Title: Homo sapiens Vesicle-trafficking protein SEC22b (SEC22B) [O75396] (entries 1 to 249 of 1247)

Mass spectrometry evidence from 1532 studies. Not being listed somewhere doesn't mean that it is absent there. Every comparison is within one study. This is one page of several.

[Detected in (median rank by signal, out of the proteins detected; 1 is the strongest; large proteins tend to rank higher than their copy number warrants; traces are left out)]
* RERF-LC-KJ cells — rank 77 of 3300 (1 study)
* IMR-90 cells — rank 160 of 7500 (1 study)
* induced hepatocytes — rank 160 of 5900 (1 study)
* iPSC-derived endothelial cells — rank 190 of 6700 (1 study)
* SK-MEL-28 cells — rank 200 of 7000 (2 studies, 190 to 200)
* SK-MEL-2 cells — rank 210 of 6600 (1 study)
* DAOY cells — rank 230 of 5900 (2 studies, 130 to 340)
* valve interstitial cells — rank 260 of 7600 (1 study)
* BEAS-2B cells — rank 220 of 5100 (2 studies, 200 to 250)
* osteoblasts — rank 260 of 7100 (1 study)
* bone marrow stromal stem cells — rank 190 of 3700 (1 study)
* gingival fibroblasts (Homo sapiens with Human alphaherpesvirus 1) — rank 240 of 5200 (1 study)
* Flp-In T-REx 293 cells — rank 330 of 8300 (1 study)
* blood outgrowth endothelial cells — rank 340 of 8300 (1 study)
* coronary artery smooth muscle cells — rank 220 of 3600 (2 studies, 180 to 260)
* hepatic progenitor cells — rank 220 of 3400 (1 study)
* intermediate monocytes — rank 250 of 4100 (1 study)
* cardiac fibroblasts — rank 220 of 3200 (2 studies, 140 to 300)
* ABC-1 cells — rank 220 of 3300 (1 study)
* proximal tubular epithelial cells — rank 310 of 6400 (1 study)
* liver endothelial cells — rank 360 of 8400 (1 study)
* hepatocyte-like cells — rank 220 of 3300 (1 study)
* cardiac endothelial cells — rank 370 of 8400 (1 study)
* hCMEC/D3 cells — rank 300 of 5500 (2 studies, 140 to 470)
* jejunal enteroids — rank 340 of 6700 (1 study)
* exocrine pancreas — rank 310 of 5800 (2 studies, 290 to 340)
* jejunal enterocytes — rank 330 of 6200 (1 study)
* hTERT-BJ-5ta fibroblasts — rank 200 of 2300 (1 study)
* olfactory neuroepithelial cells — rank 230 of 2900 (1 study)
* aortic smooth muscle cells — rank 310 of 5300 (1 study)
* cholangiocytes — rank 370 of 7500 (1 study)
* AC16 cells — rank 350 of 6500 (2 studies, 290 to 400)
* LPS141 cells — rank 360 of 6600 (1 study)
* iPSC-derived astrocytes — rank 360 of 6800 (4 studies, 130 to 500)
* blood — rank 260 of 3400 (1 study)
* jejunal mucosa — rank 360 of 6400 (1 study)
* OVCAR-3 cells — rank 420 of 8700 (2 studies, 310 to 530)
* brain endothelial cells — rank 420 of 8500 (1 study)
* CD4+ CAR-T cells — rank 330 of 5100 (1 study)
* MDA-MB-415 cells — rank 290 of 4000 (1 study)
* H4 neuroglioma cells — rank 270 of 3500 (1 study)
* SEM cells — rank 420 of 8100 (1 study)
* skin tumor — rank 370 of 6500 (1 study)
* hepatic stellate cells — rank 370 of 6400 (1 study)
* SNU-387 cells — rank 370 of 6300 (2 studies, 230 to 510)
* small intestine epithelium — rank 140 of 890 (1 study)
* lung endothelial cells — rank 430 of 8500 (1 study)
* kidney endothelial cells — rank 440 of 8500 (1 study)
* macrophages — rank 290 of 3600 (2 studies, 260 to 320)
* articular chondrocytes — rank 310 of 4000 (2 studies, 290 to 340)
* U-87 MG cells — rank 360 of 5200 (4 studies, 160 to 1100)
* adrenal gland — rank 400 of 6300 (3 studies, 320 to 590)
* HUVEC — rank 390 of 6000 (7 studies, 290 to 1000)
* HFF-1 cells (Homo sapiens with Human betaherpesvirus 5) — rank 360 of 5100 (1 study)
* U251 cells — rank 380 of 5400 (3 studies, 250 to 490)
* chorionic villi — rank 170 of 1100 (2 studies, 89 to 260)
* patient-derived tumoroids — rank 420 of 6600 (1 study)
* pancreatic stellate cells — rank 340 of 4200 (1 study)
* intestinal organoid monolayers (Homo sapiens with microbial community) — rank 420 of 6300 (1 study)
* placental villi — rank 300 of 3200 (1 study)
* amniotic fluid cells — rank 270 of 2700 (1 study)
* bone marrow mesenchymal stromal cells — rank 370 of 4800 (2 studies, 150 to 600)
* LX-2 cells — rank 460 of 7300 (2 studies, 410 to 510)
* BT-20 cells — rank 420 of 6000 (2 studies, 200 to 640)
* monocyte-derived macrophages — rank 320 of 3400 (11 studies, middle half 200 to 410)
* MEG-01 cells — rank 470 of 7300 (2 studies, 420 to 530)
* myoblasts (Homo sapiens with Zika virus) — rank 320 of 3300 (1 study)
* RH36 cells — rank 360 of 4300 (1 study)
* small airway — rank 290 of 2600 (1 study)
* dermal fibroblasts — rank 410 of 5300 (10 studies, middle half 250 to 490)
* placenta barrier model — rank 470 of 7000 (1 study)
* HMC3 cells — rank 510 of 8100 (2 studies, 350 to 660)
* anterior lens capsule — rank 420 of 5500 (1 study)
* lung microvascular endothelial cells — rank 380 of 4600 (1 study)
* HMy2.C1R cells — rank 500 of 7700 (1 study)
* ES-2 cells — rank 400 of 4800 (1 study)
* iPSC-derived cardioids — rank 390 of 4600 (1 study)
* OV231 cells — rank 490 of 7200 (1 study)
* podocytes — rank 300 of 2700 (2 studies, 280 to 320)
* EA.hy926 cells — rank 520 of 7900 (2 studies, 280 to 750)
* CD8+ CAR-T cells — rank 460 of 6400 (1 study)
* PEO1 cells — rank 460 of 6300 (1 study)
* HSMM-C3 cells — rank 380 of 4100 (1 study)
* JHOC-5 cells — rank 490 of 6900 (2 studies, 290 to 690)
* HPNE cells — rank 420 of 4900 (1 study)
* glioblastoma stem cells — rank 320 of 2900 (2 studies, 220 to 430)
* BT40 cells — rank 410 of 4600 (1 study)
* metastatic tumor — rank 280 of 2100 (1 study)
* pancreas — rank 360 of 3600 (6 studies, 170 to 1100)
* mobilized peripheral blood CD34+ cells — rank 550 of 8300 (1 study)
* leukemic stem/progenitor cells — rank 540 of 7800 (1 study)
* pheochromocytoma cells — rank 370 of 3600 (1 study)
* bile duct — rank 420 of 4600 (1 study)
* meibomian gland carcinoma cells — rank 380 of 3800 (1 study)
* cultured adipocytes — rank 480 of 6000 (1 study)
* granulosa cells — rank 390 of 4000 (4 studies, 350 to 540)
* 2-cell embryo — rank 490 of 6100 (1 study)
* aortic endothelial cells — rank 500 of 6100 (2 studies, 360 to 630)
* H4 cells — rank 450 of 5100 (1 study)
* A431 cells — rank 500 of 6200 (4 studies, 350 to 1300)
* iPSC-derived dopaminergic neurons — rank 600 of 8800 (1 study)
* EGI-1 cells — rank 490 of 5800 (1 study)
* HFF-1 cells — rank 440 of 4700 (4 studies, 180 to 560)
* SK-N-BE(2)-C cells — rank 440 of 4700 (1 study)
* HFF cells infected with parasites (Toxoplasma gondii with Homo sapiens) — rank 410 of 4000 (1 study)
* hTERT RPE-1 cells — rank 540 of 7100 (3 studies, 420 to 1500)
* ERα-CALUX cells — rank 440 of 4700 (1 study)
* dermal lymphatic endothelial cells — rank 440 of 4600 (1 study)
* mature monocyte-derived dendritic cells — rank 400 of 3800 (1 study)
* epithelium overlying fibroblastic foci — rank 330 of 2500 (1 study)
* mature monocyte-derived dendritic cells (Homo sapiens with human herpesvirus 2) — rank 410 of 3800 (1 study)
* placental villi (Homo sapiens with Zika virus) — rank 380 of 3200 (1 study)
* testicular peritubular cells — rank 340 of 2600 (2 studies, 300 to 380)
* NCI-H23 cells — rank 500 of 5400 (2 studies, 350 to 660)
* RD cells — rank 600 of 7700 (2 studies, 540 to 660)
* mesangial cells — rank 560 of 6800 (1 study)
* Huh7 cells (Homo sapiens with MERS coronavirus) — rank 560 of 6900 (1 study)
* myotubes — rank 340 of 2500 (3 studies, 96 to 400)
* mesenchymal stem cells — rank 470 of 4800 (4 studies, 130 to 780)
* SGBS preadipocytes — rank 350 of 2600 (1 study)
* HFF-1 cells (Homo sapiens with Monkeypox virus) — rank 380 of 3000 (1 study)
* SK-HEP-1 cells — rank 420 of 3600 (1 study)
* glioma stem cells — rank 580 of 7000 (3 studies, 340 to 610)
* endothelial colony forming cells — rank 640 of 8300 (1 study)
* honeycomb cyst airway — rank 410 of 3500 (1 study)
* lentoid bodies — rank 650 of 8700 (1 study)
* medulloblastoma tumor — rank 640 of 8300 (1 study)
* skin organoid epidermis — rank 590 of 7100 (1 study)
* dentate gyrus — rank 490 of 4900 (1 study)
* 1321N1 cells — rank 730 of 11000 (1 study)
* microglia — rank 600 of 7200 (1 study)
* OECM-1 cells — rank 580 of 6700 (1 study)
* DKFZ-BT66 cells — rank 540 of 5700 (1 study)
* C3A cells — rank 420 of 3400 (1 study)
* KM12C cells — rank 600 of 6800 (1 study)
* MNT-1 cells — rank 550 of 5800 (2 studies, 440 to 660)
* trophectoderm stem cells — rank 400 of 3000 (1 study)
* QH cells — rank 430 of 3500 (1 study)
* lung tumor — rank 500 of 4700 (5 studies, 330 to 1200)
* myoblasts — rank 380 of 2700 (2 studies, 370 to 380)
* gingival epithelial cells — rank 250 of 1100 (1 study)
* BJ-5ta cells — rank 590 of 6400 (1 study)
* H226 cells — rank 420 of 3100 (1 study)
* B-ALL cells — rank 320 of 1800 (1 study)
* mammary xenograft tumor (Homo sapiens with Mus musculus) — rank 680 of 8100 (1 study)
* WM239A cells — rank 640 of 7200 (1 study)
* mature monocyte-derived dendritic cells (Homo sapiens with human herpesvirus 1) — rank 460 of 3800 (1 study)
* cancer-associated fibroblasts — rank 620 of 6700 (2 studies, 400 to 840)
* monocyte-derived mature dendritic cells (Homo sapiens with Human alphaherpesvirus 2) — rank 480 of 3900 (1 study)
* patient-derived glioblastoma cells — rank 490 of 4100 (1 study)
* diffuse intrinsic pontine glioma cells — rank 390 of 2600 (1 study)
* monocyte-derived mature dendritic cells (Homo sapiens with Human alphaherpesvirus 1) — rank 480 of 3900 (1 study)
* OVSAHO cells — rank 540 of 5000 (1 study)
* monocyte-derived mature dendritic cells — rank 480 of 3900 (1 study)
* duodenum — rank 280 of 1300 (2 studies, 220 to 350)
* fibroblasts — rank 590 of 5700 (6 studies, 400 to 1800)
* KM12SM cells — rank 640 of 6700 (1 study)
* gastric cancer cell lines — rank 680 of 7500 (1 study)
* bladder cancer cell lines — rank 550 of 4900 (1 study)
* retina — rank 500 of 4100 (2 studies, 500 to 510)
* RCC4 cells — rank 630 of 6300 (1 study)
* pericytes — rank 640 of 6500 (1 study)
* mitral valve — rank 430 of 3000 (1 study)
* Huh7 cells (Homo sapiens with Dengue virus) — rank 340 of 1800 (1 study)
* 451Lu cells — rank 500 of 4000 (1 study)
* MV4-11 cells — rank 640 of 6300 (6 studies, 460 to 1200)
* germinal vesicle oocytes — rank 620 of 6000 (1 study)
* pancreatic β-like cell spheroids — rank 390 of 2400 (1 study)
* tumor pericytes — rank 600 of 5600 (1 study)
* osteosarcoma cells — rank 680 of 7100 (1 study)
* coronary artery endothelial cells — rank 450 of 3100 (3 studies, 390 to 1500)
* colorectal adenoma — rank 590 of 5200 (2 studies, 510 to 670)
* skin fibroblasts — rank 520 of 4100 (9 studies, middle half 440 to 680)
* ovarian tumor — rank 700 of 7300 (3 studies, 650 to 920)
* IMR-32 cells — rank 460 of 3200 (1 study)
* HMEC-1 cells — rank 480 of 3300 (1 study)
* AML blasts — rank 630 of 5800 (2 studies, 520 to 730)
* melanoma — rank 710 of 7300 (3 studies, 610 to 980)
* exocrine pancreas parenchyma — rank 410 of 2500 (1 study)
* bone marrow stromal cells — rank 440 of 2800 (2 studies, 180 to 700)
* medulloblastoma — rank 730 of 7700 (2 studies, 620 to 840)
* N/TERT-1 keratinocytes — rank 700 of 6900 (1 study)
* tumor-associated macrophages — rank 570 of 4700 (2 studies, 550 to 590)
* acute myeloid leukemia cells — rank 550 of 4300 (1 study)
* liver metastasis — rank 710 of 7000 (1 study)
* NBL-S cells — rank 530 of 3900 (1 study)
* MCF7 cells — rank 550 of 4200 (37 studies, middle half 370 to 760)
* HK-2 cells — rank 580 of 4600 (2 studies, 530 to 630)
* A1847 cells — rank 570 of 4400 (1 study)
* cardiac microtissue — rank 490 of 3300 (1 study)
* SK-MEL-147 cells — rank 770 of 8000 (1 study)
* NT2 cells — rank 670 of 6100 (2 studies, 450 to 900)
* craniopharyngioma — rank 520 of 3600 (1 study)
* bone marrow mesenchymal stem cells — rank 550 of 4000 (3 studies, 180 to 560)
* intestinal epithelial cell monolayers — rank 640 of 5500 (1 study)
* placenta — rank 350 of 1600 (3 studies, 300 to 630)
* adipose tissue mast cells — rank 480 of 3000 (1 study)
* peripheral blood AML blasts — rank 650 of 5500 (1 study)
* testis — rank 550 of 3900 (2 studies, 430 to 670)
* cartilage chondrocytes — rank 490 of 3100 (1 study)
* NLF cells — rank 530 of 3600 (1 study)
* MRC-5 cells (Homo sapiens with Simian adenovirus Y25 with Severe acute respiratory syndrome coronavirus 2) — rank 680 of 5900 (1 study)
* CD4+ T cells — rank 640 of 5200 (4 studies, 280 to 970)
* endometrial stromal cells — rank 320 of 1300 (1 study)
* CA1 region of hippocampus — rank 650 of 5300 (1 study)
* HepAD38 cells — rank 600 of 4400 (1 study)
* pancreatic neuroendocrine neoplasm — rank 750 of 7000 (1 study)
* colon goblet cells — rank 740 of 6800 (1 study)
* WI-38 cells — rank 450 of 2500 (1 study)
* enteroids — rank 720 of 6300 (1 study)
* H441 cells — rank 790 of 7600 (3 studies, 620 to 1100)
* KURAMOCHI cells — rank 640 of 5100 (1 study)
* AGS cells — rank 660 of 5300 (3 studies, 490 to 1400)
* neuroepithelial stem cells — rank 520 of 3200 (1 study)
* astrocytes — rank 580 of 4000 (3 studies, 420 to 610)
* SK-N-BE(2) cells — rank 740 of 6600 (2 studies, 710 to 760)
* NCI-H838 cells — rank 510 of 3100 (1 study)
* bone marrow mesenchymal progenitor cells — rank 540 of 3500 (1 study)
* THP-1 cells (Homo sapiens with Mycobacterium marinum) — rank 510 of 3100 (1 study)
* KM12L4a cells — rank 690 of 5600 (1 study)
* ovarian carcinoma — rank 610 of 4400 (1 study)
* HCC1937 cells — rank 590 of 4100 (1 study)
* differentiated neurons — rank 520 of 3200 (1 study)
* thyroid gland — rank 580 of 4000 (3 studies, 430 to 700)
* COR-L24 cells — rank 860 of 8500 (1 study)
* NUGC-4 cells — rank 450 of 2300 (1 study)
* HepG2 cells — rank 710 of 5800 (21 studies, middle half 560 to 1000)
* Huh7 cells — rank 770 of 6900 (13 studies, middle half 470 to 840)
* prostate cancer organoids — rank 780 of 7100 (1 study)
* SCC-25 cells — rank 530 of 3300 (1 study)
* endometrial organoids — rank 300 of 1100 (1 study)
* peripheral blood leukocytes — rank 600 of 4100 (1 study)
* CD34+ hematopoietic stem/progenitor cells — rank 790 of 7000 (1 study)
* temporal cortex — rank 650 of 4800 (2 studies, 610 to 700)
* adipose-derived stem cells — rank 520 of 3100 (1 study)
* A375R cells — rank 710 of 5600 (1 study)
* OVCAR-8 cells — rank 740 of 6000 (3 studies, 390 to 1500)
* breast tumor — rank 540 of 3200 (9 studies, middle half 410 to 600)
* trophoblast stem cells — rank 690 of 5200 (2 studies, 540 to 840)
* PNT1A cells — rank 700 of 5300 (1 study)
* CaOV3 cells — rank 680 of 5000 (1 study)
* Tig120 fibroblasts — rank 570 of 3500 (1 study)
* VL-17A cells — rank 760 of 6100 (1 study)
* ileum — rank 580 of 3500 (1 study)
* pericytes (Homo sapiens with Human immunodeficiency virus 1 with Severe acute respiratory syndrome coronavirus 2) — rank 790 of 6500 (1 study)
* entorhinal cortex — rank 680 of 4800 (1 study)
* pancreatic stroma — rank 440 of 2000 (1 study)
* SCC61 cells — rank 570 of 3300 (1 study)
* kidney tubular epithelial cells — rank 950 of 9200 (1 study)